## SUN1 SUN domain-containing protein 1 in Homo sapiens [O94901] (entries 1 to 230 of 690)

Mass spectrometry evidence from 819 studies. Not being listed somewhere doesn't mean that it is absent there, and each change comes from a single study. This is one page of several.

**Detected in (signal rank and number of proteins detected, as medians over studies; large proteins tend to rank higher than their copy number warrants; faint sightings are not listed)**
  synovial membrane | rank 440 of 7000 (1 study)
  gingival fibroblasts (Homo sapiens with Human alphaherpesvirus 1) | rank 400 of 5200 (1 study)
  RH36 cells | rank 380 of 4300 (1 study)
  SNU-C5 cells (Homo sapiens with Escherichia coli) | rank 670 of 9100 (1 study)
  SNU-C5 cells | rank 700 of 8000 (1 study)
  SU.86.86 cells | rank 770 of 7900 (1 study)
  proximal tubular epithelial cells | rank 710 of 6400 (1 study)
  N/TERT-1 keratinocytes | rank 800 of 6900 (1 study)
  HSMM-C3 cells | rank 690 of 4100 (1 study)
  COR-L24 cells | rank 1000 of 8500 (1 study)
  BT-20 cells | rank 1000 of 8100 (1 study)
  D283 Med cells | rank 1100 of 9600 (1 study)
  TIG-3 cells | rank 1000 of 6700 (1 study)
  H4 cells | rank 900 of 5100 (1 study)
  interventricular septum | rank 930 of 5400 (1 study)
  KYSE-270 cells | rank 1200 of 8300 (1 study)
  Hs 578T cells | rank 970 of 5800 (1 study)
  iPSC-derived cardioids | rank 870 of 4600 (1 study)
  naive pluripotent stem cells | rank 840 of 4300 (1 study)
  temporal artery | rank 840 of 4200 (1 study)
  thoracic aorta | rank 1100 of 6800 (1 study)
  HaCaT cells | rank 1000 of 5800 (5 studies, 940 to 2600)
  breast | rank 1100 of 6600 (2 studies, 120 to 2100)
  midbrain organoids | rank 1100 of 6300 (1 study)
  GAMG cells | rank 1200 of 7000 (2 studies)
  MEL202 R625G-DEG cells | rank 1300 of 7900 (1 study)
  Flp-In T-REx 293 cells | rank 1300 of 8300 (1 study)
  craniopharyngioma | rank 870 of 3600 (1 study)
  mesangial cells | rank 1200 of 6800 (1 study)
  astrocytes (Homo sapiens with Human immunodeficiency virus 1 with Severe acute respiratory syndrome coronavirus 2) | rank 1100 of 5600 (1 study)
  TT cells | rank 1300 of 8100 (1 study)
  testis | rank 1100 of 5700 (1 study)
  iris | rank 790 of 2800 (1 study)
  synovial fibroblasts | rank 1200 of 6000 (1 study)
  giant cell tumor of bone cells | rank 1300 of 7000 (1 study)
  HPAF-II cells | rank 1100 of 4900 (1 study)
  dermis | rank 780 of 2500 (2 studies, 600 to 960)
  tumor | rank 1200 of 6200 (1 study)
  iPSC-derived astrocytes (Homo sapiens with JC polyomavirus) | rank 1400 of 7600 (1 study)
  astrocytes (Homo sapiens with Severe acute respiratory syndrome coronavirus 2) | rank 1200 of 5600 (1 study)
  NCI-H1568 cells | rank 1400 of 7200 (1 study)
  gastric cancer cell lines | rank 1400 of 7500 (1 study)
  1321N1 cells | rank 1700 of 11000 (1 study)
  Hep3B2.1-7 cells | rank 1300 of 6600 (1 study)
  Huh7 cells (Homo sapiens with MERS coronavirus) | rank 1400 of 6900 (1 study)
  HaCaT cells (Homo sapiens with Human alphaherpesvirus 1) | rank 1300 of 5800 (1 study)
  thyroid | rank 750 of 1900 (1 study)
  foreskin fibroblasts | rank 1500 of 7200 (1 study)
  MD55A3 cells | rank 1500 of 7700 (1 study)
  MO3.13 cells | rank 870 of 2400 (2 studies, 33 to 1700)
  occipital artery | rank 1100 of 4200 (1 study)
  A673 cells | rank 1400 of 5900 (2 studies, 960 to 1800)
  SUM159PT cells | rank 1400 of 5600 (4 studies, 1100 to 3000)
  CHP-212 cells | rank 820 of 1900 (1 study)
  pancreatic cancer cells | rank 1500 of 6300 (3 studies, 500 to 2400)
  MDA-MB-231-LM2 cells | rank 1400 of 5600 (1 study)
  Merkel cell carcinoma xenograft tumor (Homo sapiens with Mus musculus) | rank 1900 of 11000 (1 study)
  pancreatic tumor | rank 1700 of 8200 (2 studies)
  Calu-3 cells (Homo sapiens with Severe acute respiratory syndrome coronavirus 2) | rank 1600 of 7400 (4 studies, 1100 to 2500)
  bronchial epithelial cells (Homo sapiens with Severe acute respiratory syndrome-related coronavirus) | rank 1400 of 5400 (1 study)
  prostate cancer organoids | rank 1600 of 7100 (1 study)
  kidney organoids | rank 1200 of 4200 (1 study)
  kidney tubular epithelial cells | rank 1900 of 9200 (1 study)
  cultured breast cell line | rank 1600 of 6900 (1 study)
  glioblastoma stem cells | rank 1100 of 2900 (2 studies, 840 to 1300)
  alveolar type 2 epithelial cells | rank 1000 of 2600 (1 study)
  pancreatic tumor epithelium | rank 1100 of 3200 (1 study)
  epidermis | rank 980 of 2400 (2 studies, 970 to 980)
  cancer cell lines | rank 1600 of 6900 (2 studies, 820 to 2500)
  SNU-423 cells | rank 1600 of 6600 (1 study)
  Capan-2 cells | rank 1400 of 4900 (1 study)
  bronchial epithelial cells (Homo sapiens with Severe acute respiratory syndrome coronavirus 2) | rank 1500 of 5400 (1 study)
  JJN-3 cells | rank 1800 of 8400 (1 study)
  iPSC-derived neural cells | rank 1800 of 8300 (1 study)
  glomeruli | rank 1300 of 3800 (2 studies, 950 to 1600)
  WaGa cells (Homo sapiens with Merkel cell polyomavirus) | rank 1300 of 4200 (1 study)
  SF188 cells | rank 1100 of 2800 (1 study)
  fibroblasts (Homo sapiens with Murine respirovirus) | rank 1800 of 7300 (1 study)
  MKL-1 cells (Homo sapiens with Merkel cell polyomavirus) | rank 1300 of 3900 (1 study)
  amnion | rank 960 of 2100 (1 study)
  LNCaP AI cells | rank 1700 of 6700 (1 study)
  skin tumor | rank 1700 of 6500 (1 study)
  spleen | rank 1200 of 3200 (1 study)
  osteoblasts | rank 1800 of 7100 (1 study)
  cultured cancer cells | rank 1900 of 8300 (1 study)
  iPSC-derived cardiac cells | rank 1700 of 6800 (1 study)
  iPSC-derived endothelial cells | rank 1700 of 6700 (1 study)
  RD cells | rank 1900 of 7700 (2 studies, 1000 to 2700)
  BT-549 cells | rank 1800 of 7000 (3 studies, 1600 to 1800)
  pancreatic neuroendocrine neoplasm | rank 1800 of 7000 (1 study)
  Calu-3 cells | rank 1800 of 7400 (2 studies, 1200 to 2500)
  A-498 cells | rank 1800 of 7400 (1 study)
  pancreatic stroma | rank 1600 of 5300 (1 study)
  lentoid bodies | rank 2000 of 8700 (1 study)
  MDA-MB-231 cells | rank 1500 of 4700 (23 studies, middle half 1300 to 1700)
  skin | rank 1300 of 3600 (8 studies, middle half 1000 to 1700)
  iPSC-derived cardiomyocytes | rank 1700 of 6100 (6 studies, 1300 to 3900)
  glomerulus | rank 930 of 1800 (4 studies, 750 to 1300)
  MIA PaCa-2 cells | rank 1700 of 6100 (8 studies, middle half 1300 to 2200)
  olfactory mucosa | rank 1300 of 3300 (1 study)
  PeTa cells | rank 1300 of 3700 (1 study)
  placental villi (Homo sapiens with Zika virus) | rank 1200 of 3200 (1 study)
  soleus muscle | rank 1500 of 4700 (2 studies, 1400 to 1600)
  iPSC-derived myoblasts | rank 1700 of 5700 (1 study)
  astrocytes | rank 1400 of 4000 (2 studies, 1200 to 1600)
  EBC-1 cells | rank 1600 of 5000 (2 studies, 1200 to 1900)
  451Lu cells | rank 1400 of 4000 (1 study)
  Patu-T cells | rank 1200 of 2800 (1 study)
  SCaBER cells | rank 1600 of 5400 (1 study)
  ovary | rank 1300 of 3600 (2 studies, 1300 to 1400)
  HCCLM3 cells | rank 1700 of 5800 (1 study)
  SK-BR-3 cells | rank 1700 of 5600 (3 studies, 990 to 1900)
  NCI-H838 cells | rank 1300 of 3100 (1 study)
  retinal pigment epithelium | rank 1900 of 7100 (1 study)
  LM2 cells | rank 2000 of 7400 (1 study)
  MCF7 and T47D cells | rank 2000 of 7400 (1 study)
  HT-1080 cells | rank 1800 of 6200 (4 studies, 1200 to 2700)
  valve interstitial cells | rank 2000 of 7600 (1 study)
  BxPC-3 cells | rank 1300 of 3400 (2 studies, 1300 to 1400)
  KM12 cells | rank 1700 of 5500 (2 studies, 1600 to 1800)
  fibroblasts (Homo sapiens with Human betaherpesvirus 5) | rank 1900 of 6900 (1 study)
  differentiated neurons | rank 1300 of 3200 (1 study)
  OVCAR-8 cells | rank 1800 of 6300 (2 studies, 1600 to 2100)
  melanoma | rank 1800 of 6100 (2 studies, 920 to 2700)
  KGN cells | rank 1500 of 4100 (3 studies, 1000 to 1500)
  low-grade serous ovarian cancer cells | rank 1400 of 3400 (1 study)
  HCT116 cells | rank 1800 of 5800 (27 studies, middle half 1500 to 2200)
  C-28/I2 cells | rank 1500 of 3800 (1 study)
  intestinal epithelial cell monolayers | rank 1700 of 5500 (1 study)
  SW480 and SW620 cells | rank 1400 of 3700 (1 study)
  LS180 cells | rank 2500 of 11000 (1 study)
  bone marrow mesenchymal stromal cells | rank 1700 of 4800 (2 studies, 1300 to 2000)
  NCI-H1975 cells | rank 1800 of 5500 (2 studies, 1300 to 2200)
  NB1 cells | rank 2200 of 8300 (2 studies, 1000 to 3400)
  right atrial appendage | rank 1500 of 3900 (1 study)
  NCI-H929 cells | rank 2200 of 8500 (1 study)
  MDA-MB-468 cells | rank 1800 of 5600 (5 studies, 1300 to 2000)
  epidermal keratinocytes | rank 1400 of 3400 (2 studies, 1200 to 1700)
  organotypic epidermis | rank 2000 of 6700 (1 study)
  HFF-1 cells (Homo sapiens with Human betaherpesvirus 5) | rank 1800 of 5100 (1 study)
  liver sinusoidal endothelial cells | rank 2000 of 6800 (1 study)
  ARPE-19 cells | rank 2000 of 6600 (2 studies, 1500 to 2500)
  2-cell embryo | rank 1900 of 6100 (1 study)
  adrenal gland | rank 2100 of 6900 (2 studies, 1700 to 2500)
  kidney tubulointerstitium | rank 2100 of 6800 (1 study)
  SK-MEL-28 cells | rank 2600 of 11000 (1 study)
  endothelial cells | rank 1700 of 4300 (1 study)
  meninges | rank 1400 of 3100 (1 study)
  BPH1 cells | rank 1000 of 1600 (1 study)
  osteosarcoma cells | rank 2100 of 7100 (1 study)
  SK-N-BE(2) cells | rank 1900 of 5600 (1 study)
  RC-K8 cells | rank 2300 of 7800 (1 study)
  type 2 skeletal muscle fibers | rank 1100 of 1900 (1 study)
  bronchial epithelial cells | rank 1700 of 4600 (2 studies, 1400 to 2100)
  embryoid bodies | rank 2200 of 7200 (1 study)
  cardiac organoids | rank 1900 of 5200 (2 studies, 1200 to 2500)
  iPSC-derived astrocytes | rank 2100 of 6800 (4 studies, 1300 to 2800)
  VM-Cub-1 cells | rank 1300 of 2400 (1 study)
  fibroblasts (Homo sapiens with human cytomegalovirus) | rank 2100 of 6600 (1 study)
  lung tumor | rank 2100 of 6600 (3 studies, 1100 to 2300)
  KBM-7 cells | rank 2300 of 7500 (1 study)
  ovarian carcinoma | rank 1700 of 4400 (1 study)
  exocrine pancreas parenchyma | rank 2000 of 5900 (1 study)
  WM239A cells | rank 2200 of 7200 (1 study)
  thyroid gland | rank 1700 of 4100 (2 studies, 1600 to 1800)
  BE(2)-C cells | rank 1900 of 5400 (2 studies, 1900 to 2000)
  paraganglioma | rank 1600 of 3500 (1 study)
  esophagus | rank 1800 of 4600 (4 studies, 950 to 2500)
  ovarian tumor | rank 2300 of 7300 (3 studies, 2200 to 4000)
  OE33 cells | rank 1800 of 4600 (2 studies, 1100 to 2500)
  KM12L4a cells | rank 2000 of 5600 (1 study)
  skeletal muscle | rank 1500 of 3000 (7 studies, 420 to 2700)
  BT40 cells | rank 1800 of 4600 (1 study)
  type 1 skeletal muscle fibers | rank 1200 of 1900 (1 study)
  HFFF2 cells (Homo sapiens with Human betaherpesvirus 5) | rank 2200 of 6800 (1 study)
  skeletal muscle fibers | rank 1200 of 1900 (4 studies, 880 to 1400)
  Huh7 cells (Homo sapiens with SARS coronavirus) | rank 2200 of 6500 (1 study)
  prostate cancer cells | rank 2500 of 8400 (2 studies, 920 to 4000)
  Ewing sarcoma xenograft tumors (Homo sapiens with Mus musculus) | rank 2000 of 5600 (1 study)
  cancer-associated fibroblasts | rank 2200 of 6700 (2 studies, 1300 to 3100)
  placental villi | rank 1600 of 3200 (1 study)
  AsPC-1 cells | rank 2200 of 6700 (1 study)
  HFFF2 cells | rank 2200 of 6700 (1 study)
  HFFF-TERT fibroblasts (Homo sapiens with Human betaherpesvirus 5) | rank 2300 of 7000 (2 studies, 1500 to 3100)
  Panc-1 cells | rank 2200 of 6600 (5 studies, 1500 to 2600)
  articular chondrocytes | rank 2300 of 7200 (1 study)
  NCI-H660 cells | rank 2700 of 9500 (1 study)
  kidney tubules | rank 2000 of 5000 (1 study)
  urinary bladder | rank 1900 of 4600 (1 study)
  enteroids | rank 2200 of 6300 (1 study)
  HBLAK cells | rank 1400 of 2400 (1 study)
  glioma stem cells | rank 2400 of 7000 (3 studies, 860 to 2400)
  UM-UC-3 cells | rank 1600 of 3100 (1 study)
  cervical squamous cell carcinoma cells | rank 2300 of 6300 (1 study)
  brain microvascular endothelial cells | rank 2000 of 4900 (5 studies, 1700 to 3500)
  induced pluripotent stem cells | rank 2500 of 7700 (14 studies, middle half 2000 to 3500)
  A431 cells | rank 2600 of 8000 (2 studies, 2500 to 2600)
  BLM cells | rank 2500 of 7700 (1 study)
  143B cells | rank 1900 of 4500 (1 study)
  OV231 cells | rank 2400 of 7200 (1 study)
  Huh7 cells (Homo sapiens with Severe acute respiratory syndrome coronavirus 2) | rank 2500 of 7600 (1 study)
  1BR3-hTERT cells | rank 2500 of 7400 (1 study)
  hepatic stellate cells | rank 2300 of 6400 (1 study)
  SCC-25 cells | rank 1700 of 3300 (1 study)
  Huh7 cells | rank 2500 of 7400 (9 studies, middle half 1600 to 3700)
  DKFZ-BT66 cells | rank 2200 of 5700 (1 study)
  luminal progenitor cells | rank 2200 of 5800 (1 study)
  myospheres | rank 1400 of 2500 (1 study)
  A549 cells (Homo sapiens with Human adenovirus C serotype 5) | rank 2200 of 5600 (1 study)
  heart left ventricle | rank 1900 of 4300 (4 studies, 660 to 2300)
  SW480 cells | rank 2400 of 6700 (8 studies, middle half 1800 to 3000)
  embryonic stem cells | rank 2500 of 7100 (6 studies, 1500 to 3700)
  lung | rank 1900 of 4000 (8 studies, middle half 1500 to 2500)
  SW1990 cells | rank 2500 of 7000 (1 study)
  SH-SY5Y cells | rank 2600 of 7500 (12 studies, middle half 2000 to 2900)
  cardiac microtissue | rank 1700 of 3300 (1 study)
  T47D cells | rank 2300 of 5900 (3 studies, 2100 to 3500)
  bone marrow mesenchymal stem cells | rank 2200 of 5500 (2 studies, 1900 to 2500)
  PSN1 cells | rank 2800 of 8900 (1 study)
  RPTEC/TERT1 cells | rank 1900 of 4000 (1 study)
  Mast97 cells | rank 2800 of 8700 (1 study)
  left ventricle | rank 2100 of 5000 (5 studies, 1500 to 3200)
  HPNE cells | rank 2100 of 4900 (1 study)
  brain organoids (Homo sapiens with Oropouche virus) | rank 2200 of 5200 (1 study)
  SK-N-BE(2) cells (Homo sapiens with Human alphaherpesvirus 3) | rank 2200 of 5600 (1 study)
  fibroblasts | rank 2500 of 6800 (5 studies, 1800 to 3100)
  T24 cells | rank 2600 of 7700 (2 studies, 1600 to 3700)
  H441 cells | rank 2700 of 7700 (2 studies, 2500 to 2900)
  tumor pericytes | rank 2300 of 5600 (1 study)
  low-grade serous ovarian carcinoma cell lines | rank 2200 of 5500 (1 study)